**Nuclear transport factor 2 domain-containing protein (VIT_01s0010g03790), Vitis vinifera**

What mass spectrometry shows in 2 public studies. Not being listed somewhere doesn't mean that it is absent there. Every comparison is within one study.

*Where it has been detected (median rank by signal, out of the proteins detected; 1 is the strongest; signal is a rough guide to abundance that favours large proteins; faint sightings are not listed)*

- berry mesocarp	rank 280 of 1400 (1 study)
- leaf	rank 560 of 2900 (1 study)
- leaf (Vitis vinifera with Grapevine red blotch virus)	rank 680 of 3000 (1 study)
- leaf petiole (Vitis vinifera with Grapevine red blotch virus)	rank 830 of 4000 (1 study)
- leaf petiole	rank 830 of 3900 (1 study)
- young leaf (Vitis vinifera with Grapevine red blotch virus)	rank 690 of 2400 (1 study)
- young leaf	rank 700 of 2400 (1 study)

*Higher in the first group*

- veraison vs pre-veraison, in berry mesocarp of Niagara Rosada grapevine: 1.6x (n=3)
- post-veraison vs pre-veraison, in berry mesocarp of Niagara Rosada grapevine: 2.5x (n=3)